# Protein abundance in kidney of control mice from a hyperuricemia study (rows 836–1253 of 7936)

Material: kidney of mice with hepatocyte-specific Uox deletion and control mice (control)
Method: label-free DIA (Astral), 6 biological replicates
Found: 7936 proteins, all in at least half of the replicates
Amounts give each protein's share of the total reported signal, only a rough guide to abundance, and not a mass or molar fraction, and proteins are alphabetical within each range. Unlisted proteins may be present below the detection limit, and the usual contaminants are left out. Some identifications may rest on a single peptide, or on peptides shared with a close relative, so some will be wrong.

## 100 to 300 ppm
symbol,accession,protein name
Aars1,Q8BGQ7,"Alanine--tRNA ligase, cytoplasmic"
Ace,P09470,Angiotensin-converting enzyme
Acnat1,A2AKK5,Acyl-coenzyme A amino acid N-acyltransferase 1
Acnat2,Q8BGG9,Acyl-coenzyme A amino acid N-acyltransferase 2
Acot7,Q91V12,Cytosolic acyl coenzyme A thioester hydrolase
Acox3,Q9EPL9,Peroxisomal acyl-coenzyme A oxidase 3
Acp1,Q9D358,Low molecular weight phosphotyrosine protein phosphatase
Acp6,Q8BP40,Lysophosphatidic acid phosphatase type 6
Acsm5,Q8BGA8,"Acyl-coenzyme A synthetase ACSM5, mitochondrial"
Acss2,Q9QXG4,"Acetyl-coenzyme A synthetase, cytoplasmic"
Add1,Q9QYC0,Alpha-adducin
Adss2,P46664,Adenylosuccinate synthetase isozyme 2
Ahcyl1,Q80SW1,S-adenosylhomocysteine hydrolase-like protein 1
Ahnak,E9Q616,AHNAK nucleoprotein (desmoyokin)
Ak1,Q9R0Y5,Adenylate kinase isoenzyme 1
Akr1b8,P45377,Aldose reductase-related protein 2
Akr1c14,Q91WT7,3-alpha-hydroxysteroid dehydrogenase type 1
Alad,P10518,Delta-aminolevulinic acid dehydratase
Aldh3a2,P47740,Aldehyde dehydrogenase family 3 member A2
Amt,Q8CFA2,"Aminomethyltransferase, mitochondrial"
Ank3,G5E8K5,Ankyrin-3
Anks3,Q9CZK6,Ankyrin repeat and SAM domain-containing protein 3
Anp32b,Q9EST5,Acidic leucine-rich nuclear phosphoprotein 32 family member B
Anxa11,P97384,Annexin A11
Anxa4,P97429,Annexin A4
Ap1m1,P35585,AP-1 complex subunit mu-1
Ap2a2,P17427,AP-2 complex subunit alpha-2
Ap2m1,P84091,AP-2 complex subunit mu
Apeh,Q8R146,Acylamino-acid-releasing enzyme
Apoa4,P06728,Apolipoprotein A-IV
Apoh,Q01339,Beta-2-glycoprotein 1
Apool,Q78IK4,MICOS complex subunit Mic27
Arl3,Q9WUL7,ADP-ribosylation factor-like protein 3
Arpc2,Q9CVB6,Actin-related protein 2/3 complex subunit 2
Arpc4,P59999,Actin-related protein 2/3 complex subunit 4
Arpc5,Q9CPW4,Actin-related protein 2/3 complex subunit 5
Aspdh,Q9DCQ2,Aspartate dehydrogenase domain-containing protein
Atad1,Q9D5T0,Outer mitochondrial transmembrane helix translocase
Atad3a,Q925I1,ATPase family AAA domain-containing protein 3A
Atp5mc2,P56383,"ATP synthase F(0) complex subunit C2, mitochondrial"
Atp6v1f,Q9D1K2,V-type proton ATPase subunit F
Atxn10,P28658,Ataxin-10
Bcam,Q9R069,Basal cell adhesion molecule
Bcap31,Q61335,B-cell receptor-associated protein 31
Bckdha,P50136,"2-oxoisovalerate dehydrogenase subunit alpha, mitochondrial"
Bckdhb,Q6P3A8,"2-oxoisovalerate dehydrogenase subunit beta, mitochondrial"
Bgn,P28653,Biglycan
Bhmt,O35490,Betaine--homocysteine S-methyltransferase 1
Blvrb,Q923D2,Flavin reductase (NADPH)
Brpf1,B2RRD7,Peregrin
Btf3l4,Q9CQH7,Transcription factor BTF3 homolog 4
C1qbp,O35658,"Complement component 1 Q subcomponent-binding protein, mitochondrial"
C3,P01027,Complement C3
Ca14,Q9WVT6,Carbonic anhydrase 14
Ca15,Q99N23,Carbonic anhydrase 15
Ca5b,Q9QZA0,"Carbonic anhydrase 5B, mitochondrial"
Cand1,Q6ZQ38,Cullin-associated NEDD8-dissociated protein 1
Capn2,O08529,Calpain-2 catalytic subunit
Capns1,O88456,Calpain small subunit 1
Capza2,P47754,F-actin-capping protein subunit alpha-2
Cavin1,O54724,Caveolae-associated protein 1
Cbr4,Q91VT4,3-oxoacyl-[acyl-carrier-protein] reductase
Cbs,Q91WT9,Cystathionine beta-synthase
Cct3,P80318,T-complex protein 1 subunit gamma
Cct4,P80315,T-complex protein 1 subunit delta
Cct5,P80316,T-complex protein 1 subunit epsilon
Cd151,O35566,CD151 antigen
Cd81,P35762,CD81 antigen
Cd99,Q8VCN6,CD99 antigen
Cenpv,Q9CXS4,Centromere protein V
Ces2c,Q91WG0,Acylcarnitine hydrolase
Cfap20,Q8BTU1,Cilia- and flagella-associated protein 20
Chd9,Q8BYH8,Chromodomain-helicase-DNA-binding protein 9
Chil3,O35744,Chitinase-like protein 3
Clic5,Q8BXK9,Chloride intracellular channel protein 5
Clint1,Q99KN9,Clathrin interactor 1
Clpx,Q9JHS4,"ATP-dependent clpX-like chaperone, mitochondrial"
Cltb,Q6IRU5,Clathrin light chain B
Cluh,Q5SW19,Clustered mitochondria protein homolog
Coasy,Q9DBL7,Bifunctional coenzyme A synthase
Col14a1,Q80X19,Collagen alpha-1(XIV) chain
Col4a1,P02463,Collagen alpha-1(IV) chain
Col4a3,Q9QZS0,Collagen alpha-3(IV) chain
Col6a2,Q02788,Collagen alpha-2(VI) chain
Commd2,Q8BXC6,COMM domain-containing protein 2
Copa,Q8CIE6,Coatomer subunit alpha
Coq5,Q9CXI0,"2-methoxy-6-polyprenyl-1,4-benzoquinol methylase, mitochondrial"
Coq8a,Q60936,"Atypical kinase COQ8A, mitochondrial"
Coro1b,Q9WUM3,Coronin-1B
Coro1c,Q9WUM4,Coronin-1C
Cp,Q61147,Ceruloplasmin
Crat,P47934,Carnitine O-acetyltransferase
Crip1,P63254,Cysteine-rich protein 1
Crtap,Q9CYD3,Cartilage-associated protein
Cstb,Q62426,Cystatin-B
Ctnna1,P26231,Catenin alpha-1
Ctnnb1,Q02248,Catenin beta-1
Ctnnd1,P30999,Catenin delta-1
Ctsa,P16675,Lysosomal protective protein
Ctsh,P49935,Pro-cathepsin H
Ctsl,P06797,Procathepsin L
Ctsz,Q9WUU7,Cathepsin Z
Cttn,Q60598,Src substrate cortactin
Cyp4a10,O88833,Cytochrome P450 4A10
Cyp4a14,O35728,Cytochrome P450 4A14
Dag1,Q62165,Dystroglycan 1
Dctn2,Q99KJ8,Dynactin subunit 2
Ddah2,Q99LD8,Putative hydrolase DDAH2
Ddb1,Q3U1J4,DNA damage-binding protein 1
Ddc,O88533,Aromatic-L-amino-acid decarboxylase
Ddx1,Q91VR5,ATP-dependent RNA helicase DDX1
Ddx39b,Q9Z1N5,Spliceosome RNA helicase Ddx39b
Decr2,Q9WV68,"Peroxisomal 2,4-dienoyl-CoA reductase [(3E)-enoyl-CoA-producing]"
Dglucy,Q8BH86,"D-glutamate cyclase, mitochondrial"
Dhfr,P00375,Dihydrofolate reductase
Dhx9,O70133,ATP-dependent RNA helicase A
Dmgdh,Q9DBT9,"Dimethylglycine dehydrogenase, mitochondrial"
Dmtn,Q9WV69,Dematin
Dnah7b,A0A087WPC9,"Dynein, axonemal, heavy chain 7B"
Dnaja2,Q9QYJ0,DnaJ homolog subfamily A member 2
Dpp4,P28843,Dipeptidyl peptidase 4
Dync1i2,O88487,Cytoplasmic dynein 1 intermediate chain 2
Dync1li1,Q8R1Q8,Cytoplasmic dynein 1 light intermediate chain 1
Eef1b,O70251,Elongation factor 1-beta
Eif3c,Q8R1B4,Eukaryotic translation initiation factor 3 subunit C
Epb41l2,O70318,Band 4.1-like protein 2
Epb41l3,Q9WV92,Band 4.1-like protein 3
Ephx1,Q9D379,Epoxide hydrolase 1
Erlin2,Q8BFZ9,Erlin-2
Ewsr1,Q61545,RNA-binding protein EWS
Fam151a,Q8QZW3,Protein FAM151A
Fau,P62862,Ubiquitin-like FUBI-ribosomal protein eS30 fusion protein
Fbl,P35550,rRNA 2'-O-methyltransferase fibrillarin
Fbln1,Q08879,Fibulin-1
Fech,P22315,"Ferrochelatase, mitochondrial"
Fermt2,Q8CIB5,Fermitin family homolog 2
Fga,E9PV24,Fibrinogen alpha chain
Fgb,Q8K0E8,Fibrinogen beta chain
Fggy,A2AJL3,FGGY carbohydrate kinase domain-containing protein
Fhl1,P97447,Four and a half LIM domains protein 1
Fkbp15,Q6P9Q6,FK506-binding protein 15
Fkbp1a,P26883,Peptidyl-prolyl cis-trans isomerase FKBP1A
Fkbp4,P30416,Peptidyl-prolyl cis-trans isomerase FKBP4
Fn1,P11276,Fibronectin
Galk1,Q9R0N0,Galactokinase
Gas2,P11862,Growth arrest-specific protein 2
Gclm,O09172,Glutamate--cysteine ligase regulatory subunit
Gcsh,Q91WK5,"Glycine cleavage system H protein, mitochondrial"
Gdi1,P50396,Rab GDP dissociation inhibitor alpha
Gimap4,Q99JY3,GTPase IMAP family member 4
Ginm1,Q91WR6,Glycoprotein integral membrane protein 1
Gldc,Q91W43,"Glycine dehydrogenase (decarboxylating), mitochondrial"
Glrx5,Q80Y14,"Glutaredoxin-related protein 5, mitochondrial"
Glyctk,Q8QZY2,Glycerate kinase
Gnai3,Q9DC51,Guanine nucleotide-binding protein G(i) subunit alpha-3
Gnas,Q6R0H7,Guanine nucleotide-binding protein G(s) subunit alpha isoforms XLas
Golga4,Q91VW5,Golgin subfamily A member 4
Gorasp2,Q99JX3,Golgi reassembly-stacking protein 2
Grn,P28798,Progranulin
Grpel1,Q99LP6,"GrpE protein homolog 1, mitochondrial"
Hcfc1,Q61191,Host cell factor 1
Hdgf,P51859,Hepatoma-derived growth factor
Hmgcs2,P54869,"Hydroxymethylglutaryl-CoA synthase, mitochondrial"
Hnrnpab,Q99020,Heterogeneous nuclear ribonucleoprotein A/B
Hnrnpm,Q9D0E1,Heterogeneous nuclear ribonucleoprotein M
Hras,Q61411,GTPase HRas
Hsd17b8,P50171,(3R)-3-hydroxyacyl-CoA dehydrogenase
Hspa1b,P17879,Heat shock 70 kDa protein 1B
Iars2,Q8BIJ6,"Isoleucine--tRNA ligase, mitochondrial"
Igfbp7,Q61581,Insulin-like growth factor-binding protein 7
Ighm,P01872,Immunoglobulin heavy constant mu
Igkv6-15,A0A140T8M5,Immunoglobulin kappa variable 6-15
Igkv8-28,A0A075B5N3,Immunoglobulin kappa variable 8-28
Iglv2,A4FU62,LOC207685 protein
Ilk,O55222,Scaffold protein ILK
Isoc1,Q91V64,Isochorismatase domain-containing protein 1
Itgb6,Q9Z0T9,Integrin beta-6
Itpa,Q9D892,Inosine triphosphate pyrophosphatase
Klc4,Q9DBS5,Kinesin light chain 4
Klk1,P15947,Kallikrein-1
Kmo,Q91WN4,Kynurenine 3-monooxygenase
Kng1,O08677,Kininogen-1
Kng2,Q6S9I0,Kininogen 2
Kpnb1,P70168,Importin subunit beta-1
L2hgdh,Q91YP0,"L-2-hydroxyglutarate dehydrogenase, mitochondrial"
Lactb,Q9EP89,"Serine beta-lactamase-like protein LACTB, mitochondrial"
Lamp1,P11438,Lysosome-associated membrane glycoprotein 1
Lcp1,Q61233,Plastin-2
Lgals3,P16110,Galectin-3
Lgmn,O89017,Legumain
Lin7c,O88952,Protein lin-7 homolog C
Llgl2,Q3TJ91,LLGL scribble cell polarity complex component 2
Lman2,Q9DBH5,Vesicular integral-membrane protein VIP36
Lmtk3,Q5XJV6,Serine/threonine-protein kinase LMTK3
Lpp,Q8BFW7,Lipoma-preferred partner homolog
Lrrc59,Q922Q8,Leucine-rich repeat-containing protein 59
Lta4h,P24527,Leukotriene A-4 hydrolase
Ly6c1,P0CW02,Lymphocyte antigen 6C1
Mapt,P10637,Microtubule-associated protein tau
Mars1,Q68FL6,"Methionine--tRNA ligase, cytoplasmic"
Mat2a,Q3THS6,S-adenosylmethionine synthase isoform type-2
Mgst1,Q91VS7,Microsomal glutathione S-transferase 1
Mgst3,Q9CPU4,"Glutathione S-transferase 3, mitochondrial"
Micos13,Q8R404,MICOS complex subunit MIC13
Mix23,Q8R3Q6,Protein MIX23
Mlec,Q6ZQI3,Malectin
Mpv17,P19258,Mitochondrial inner membrane protein Mpv17
Mrpl1,Q99N96,Large ribosomal subunit protein uL1m
Mrpl45,Q9D0Q7,Large ribosomal subunit protein mL45
Mrps22,Q9CXW2,Small ribosomal subunit protein mS22
Mtnd4,P03911,NADH-ubiquinone oxidoreductase chain 4
Mtnd5,P03921,NADH-ubiquinone oxidoreductase chain 5
Mtpn,P62774,Myotrophin
Mtx1,P47802,Metaxin-1
Mtx2,O88441,Metaxin-2
Mug1,P28665,Murinoglobulin-1
Mup18,A2BIM8,Major urinary protein 18
Mup2,P11589,Major urinary protein 2
Myl3,P09542,Myosin light chain 3
Mylk,Q6PDN3,"Myosin light chain kinase, smooth muscle"
Myo1c,Q9WTI7,Unconventional myosin-Ic
Nadk2,Q8C5H8,"NAD kinase 2, mitochondrial"
Nars1,Q8BP47,"Asparagine--tRNA ligase, cytoplasmic"
Nat8,Q9JIY7,N-acetyltransferase 8
Nat8f1,E9PUL7,N-acetyltransferase 8 (GCN5-related) family member 1
Nat8f3,Q9JIY8,N-acetyltransferase family 8 member 3
Ncln,Q8VCM8,BOS complex subunit NCLN
Ndufa11,Q9D8B4,NADH dehydrogenase [ubiquinone] 1 alpha subcomplex subunit 11
Neu1,O35657,Sialidase-1
Nfs1,Q9Z1J3,Cysteine desulfurase
Nfu1,Q9QZ23,"NFU1 iron-sulfur cluster scaffold homolog, mitochondrial"
Nid1,P10493,Nidogen-1
Nid2,O88322,Nidogen-2
Nipsnap2,O55126,Protein NipSnap homolog 2
Nmnat1,Q9EPA7,Nicotinamide/nicotinic acid mononucleotide adenylyltransferase 1
Nop53,Q8BK35,Ribosome biogenesis protein NOP53
Npepps,Q11011,Puromycin-sensitive aminopeptidase
Nsdhl,Q9R1J0,"Sterol-4-alpha-carboxylate 3-dehydrogenase, decarboxylating"
Nsfl1c,Q9CZ44,NSFL1 cofactor p47
Nt5c,Q9JM14,"5'(3')-deoxyribonucleotidase, cytosolic type"
Nucb1,Q02819,Nucleobindin-1
Ociad1,Q9CRD0,OCIA domain-containing protein 1
Otub1,Q7TQI3,Ubiquitin thioesterase OTUB1
Pa2g4,P50580,Proliferation-associated protein 2G4
Pafah1b1,P63005,Platelet-activating factor acetylhydrolase IB subunit beta
Pcnx1,Q9QYC1,Pecanex-like protein 1
Pdhx,Q8BKZ9,"Pyruvate dehydrogenase protein X component, mitochondrial"
Pdia4,P08003,Protein disulfide-isomerase A4
Pepd,Q11136,Xaa-Pro dipeptidase
Pfkm,P47857,"ATP-dependent 6-phosphofructokinase, muscle type"
Pgm3,Q9CYR6,Phosphoacetylglucosamine mutase
Pgp,Q8CHP8,Glycerol-3-phosphate phosphatase
Phpt1,Q9DAK9,14 kDa phosphohistidine phosphatase
Phyh,O35386,"Phytanoyl-CoA dioxygenase, peroxisomal"
Picalm,Q7M6Y3,Phosphatidylinositol-binding clathrin assembly protein
Pitrm1,Q8K411,"Presequence protease, mitochondrial"
Plg,P20918,Plasminogen
Plk1,Q07832,Serine/threonine-protein kinase PLK1
Pls1,Q3V0K9,Plastin-1
Pnp,P23492,Purine nucleoside phosphorylase
Podxl,Q9R0M4,Podocalyxin
Ppa1,Q9D819,Inorganic pyrophosphatase
Ppp1cb,P62141,Serine/threonine-protein phosphatase PP1-beta catalytic subunit
Ppp2r1a,Q76MZ3,Serine/threonine-protein phosphatase 2A 65 kDa regulatory subunit A alpha isoform
Prkcsh,O08795,Glucosidase 2 subunit beta
Prpf19,Q99KP6,Pre-mRNA-processing factor 19
Prps2,Q9CS42,Ribose-phosphate pyrophosphokinase 2
Psma2,P49722,Proteasome subunit alpha type-2
Psma3,O70435,Proteasome subunit alpha type-3
Psma6,Q9QUM9,Proteasome subunit alpha type-6
Psma7,Q9Z2U0,Proteasome subunit alpha type-7
Psmb1,O09061,Proteasome subunit beta type-1
Psmb3,Q9R1P1,Proteasome subunit beta type-3
Psmb4,P99026,Proteasome subunit beta type-4
Psmb7,P70195,Proteasome subunit beta type-7
Psmc1,P62192,26S proteasome regulatory subunit 4
Psmc4,P54775,26S proteasome regulatory subunit 6B
Psmc5,P62196,26S proteasome regulatory subunit 8
Psmd6,Q99JI4,26S proteasome non-ATPase regulatory subunit 6
Psmd8,Q9CX56,26S proteasome non-ATPase regulatory subunit 8
Ptgr2,Q8VDQ1,Prostaglandin reductase 2
Ptms,Q9D0J8,Parathymosin
Pxn,Q8VI36,Paxillin
Pycr3,Q9DCC4,Pyrroline-5-carboxylate reductase 3
Qprt,Q91X91,Nicotinate-nucleotide pyrophosphorylase [carboxylating]
Rab10,P61027,Ras-related protein Rab-10
Rab33b,O35963,Ras-related protein Rab-33B
Rab5a,Q9CQD1,Ras-related protein Rab-5A
Rab5b,P61021,Ras-related protein Rab-5B
Rab6a,P35279,Ras-related protein Rab-6A
Rad23b,P54728,UV excision repair protein RAD23 homolog B
Rai14,Q9EP71,Ankycorbin
Ralb,Q9JIW9,Ras-related protein Ral-B
Rap2a,Q80ZJ1,Ras-related protein Rap-2a
Rbbp9,O88851,Serine hydrolase RBBP9
Rdh14,Q9ERI6,Retinol dehydrogenase 14
Renbp,P82343,N-acylglucosamine 2-epimerase
Retn,Q99P87,Resistin
Rhot2,Q8JZN7,Mitochondrial Rho GTPase 2
Ripor2,Q80U16,Rho family-interacting cell polarization regulator 2
Rnf181,Q9CY62,E3 ubiquitin-protein ligase RNF181
Rpl11,Q9CXW4,Large ribosomal subunit protein uL5
Rpl18a,P62717,Large ribosomal subunit protein eL20
Rpl19,P84099,Large ribosomal subunit protein eL19
Rpl21,O09167,Large ribosomal subunit protein eL21
Rpl26,P61255,Large ribosomal subunit protein uL24
Rpl28,P41105,Large ribosomal subunit protein eL28
Rpl35a,O55142,Large ribosomal subunit protein eL33
Rpl36,P47964,Large ribosomal subunit protein eL36
Rpl36a,P83882,Large ribosomal subunit protein eL42
Rpl4,Q9D8E6,Large ribosomal subunit protein uL4
Rpl7,P14148,Large ribosomal subunit protein uL30
Rpn2,Q9DBG6,Dolichyl-diphosphooligosaccharide--protein glycosyltransferase subunit 2
Rps14,P62264,Small ribosomal subunit protein uS11
Rps17,P63276,Small ribosomal subunit protein eS17
Rps19,Q9CZX8,Small ribosomal subunit protein eS19
Rps23,P62267,Small ribosomal subunit protein uS12
Rps27l,Q6ZWY3,Small ribosomal subunit protein eS27-like
Rps28,P62858,Small ribosomal subunit protein eS28
Rps8,P62242,Small ribosomal subunit protein eS8
Rras2,P62071,Ras-related protein R-Ras2
Rsu1,Q01730,Ras suppressor protein 1
Rtcb,Q99LF4,RNA-splicing ligase RtcB homolog
Rtn4,Q99P72,Reticulon-4
S100a6,P14069,Protein S100-A6
Samm50,Q8BGH2,Sorting and assembly machinery component 50 homolog
Sars1,P26638,"Serine--tRNA ligase, cytoplasmic"
Sat2,Q6P8J2,Thialysine N-epsilon-acetyltransferase
Scin,Q60604,Scinderin
Scpep1,Q920A5,Retinoid-inducible serine carboxypeptidase
Scrn2,Q8VCA8,Secernin-2
Sec23a,Q01405,Protein transport protein Sec23A
Sec61a1,P61620,Protein transport protein Sec61 subunit alpha isoform 1
Sec61b,Q9CQS8,Protein transport protein Sec61 subunit beta
Senp6,H3BLA9,SUMO/sentrin specific peptidase 6
Sephs2,P97364,"Selenide, water dikinase 2"
Septin7,O55131,Septin-7
Serpinc1,P32261,Antithrombin-III
Serpinh1,P19324,Serpin H1
Sfpq,Q8VIJ6,"Splicing factor, proline- and glutamine-rich"
Sfxn2,Q925N2,Sideroflexin-2
Sh3bgrl,Q9JJU8,Adapter Sh3bgrl
Shmt1,P50431,"Serine hydroxymethyltransferase, cytosolic"
Shpk,Q9D5J6,Sedoheptulokinase
Skp1,Q9WTX5,S-phase kinase-associated protein 1
Slc17a3,G3UWD9,"Solute carrier family 17 (sodium phosphate), member 3"
Slc22a6,Q8VC69,Solute carrier family 22 member 6
Slc22a8,O88909,Organic anion transporter 3
Slc34a1,Q60825,Sodium-dependent phosphate transport protein 2A
Slc43a2,Q8CGA3,Large neutral amino acids transporter small subunit 4
Slc4a1,P04919,Band 3 anion transport protein
Slc5a1,Q8C3K6,Sodium/glucose cotransporter 1
Slc5a11,Q8K0E3,Sodium/myo-inositol cotransporter 2
Slc5a8,Q8BYF6,Sodium-coupled monocarboxylate transporter 1
Slc67a1,Q78KK3,Solute carrier family 22 member 18
Slc6a20b,O88575,Sodium- and chloride-dependent transporter XTRP3B
Snd1,Q78PY7,Staphylococcal nuclease domain-containing protein 1
Snrpg,P62309,Small nuclear ribonucleoprotein G
Snu13,Q9D0T1,NHP2-like protein 1
Snx1,Q9WV80,Sorting nexin-1
Snx12,O70493,Sorting nexin-12
Snx2,Q9CWK8,Sorting nexin-2
Snx5,Q9D8U8,Sorting nexin-5
Snx6,Q6P8X1,Sorting nexin-6
Sod3,O09164,Extracellular superoxide dismutase [Cu-Zn]
Sptbn2,Q68FG2,Spectrin beta chain
Srpk1,O70551,SRSF protein kinase 1
Srsf1,Q6PDM2,Serine/arginine-rich splicing factor 1
Srsf3,P84104,Serine/arginine-rich splicing factor 3
Ssr4,Q62186,Translocon-associated protein subunit delta
St13,Q99L47,Hsc70-interacting protein
Stard5,Q9EPQ7,StAR-related lipid transfer protein 5
Sumo2,P61957,Small ubiquitin-related modifier 2
Supt6h,Q62383,Transcription elongation factor SPT6
Taco1,Q8K0Z7,Translational activator of cytochrome c oxidase 1
Tango2,P54797,Transport and Golgi organization 2 homolog
Tcn2,O88968,Transcobalamin-2
Tfam,P40630,"Transcription factor A, mitochondrial"
Tfg,Q9D828,PB1 domain-containing protein
Timm10,P62073,Mitochondrial import inner membrane translocase subunit Tim10
Timm50,Q9D880,Mitochondrial import inner membrane translocase subunit TIM50
Timm8a1,Q9WVA2,Mitochondrial import inner membrane translocase subunit Tim8 A
Timm9,Q9WV98,Mitochondrial import inner membrane translocase subunit Tim9
Tjp3,Q9QXY1,Tight junction protein ZO-3
Tmed10,Q9D1D4,Transmembrane emp24 domain-containing protein 10
Tmed7,D3YZZ5,Transmembrane p24 trafficking protein 7
Tmem205,Q91XE8,Transmembrane protein 205
Tmsb4x,P20065,Thymosin beta-4
Tmt1b,Q9DD20,Thiol S-methyltransferase TMT1B
Tomm20,Q9DCC8,Mitochondrial import receptor subunit TOM20 homolog
Trappc12,Q8K2L8,Trafficking protein particle complex subunit 12
Trim28,Q62318,Transcription intermediary factor 1-beta
Ttc38,A3KMP2,Tetratricopeptide repeat protein 38
Tubb2a,Q7TMM9,Tubulin beta-2A chain
Tubb2b,Q9CWF2,Tubulin beta-2B chain
Tubb4a,Q9D6F9,Tubulin beta-4A chain
Txn2,P97493,"Thioredoxin, mitochondrial"
Txnl1,Q8CDN6,Thioredoxin-like protein 1
U2af2,P26369,Splicing factor U2AF 65 kDa subunit
Ube2d2,P62838,Ubiquitin-conjugating enzyme E2 D2
Ube2i,P63280,SUMO-conjugating enzyme UBC9
Ube2l3,P68037,Ubiquitin-conjugating enzyme E2 L3
Ubxn1,Q922Y1,UBX domain-containing protein 1
Ugdh,O70475,UDP-glucose 6-dehydrogenase
Ugt3a1,Q3UP75,UDP-glucuronosyltransferase 3A1
Usp10,P52479,Ubiquitin carboxyl-terminal hydrolase 10
V9GZG5,V9GZG5,Glutamine synthetase
Vapb,Q9QY76,Vesicle-associated membrane protein-associated protein B
Vdac3,Q60931,Non-selective voltage-gated ion channel VDAC3
Vps26a,P40336,Vacuolar protein sorting-associated protein 26A
Vps29,Q9QZ88,Vacuolar protein sorting-associated protein 29
Vps35,Q9EQH3,Vacuolar protein sorting-associated protein 35
Wdr11,Q8K1X1,WD repeat-containing protein 11
Wdr5,P61965,WD repeat-containing protein 5
Xpo1,Q6P5F9,Exportin-1
Ybx1,P62960,Y-box-binding protein 1
Zbtb8os,Q505B7,Protein archease
Zzef1,Q5SSH7,Zinc finger ZZ-type and EF-hand domain-containing protein 1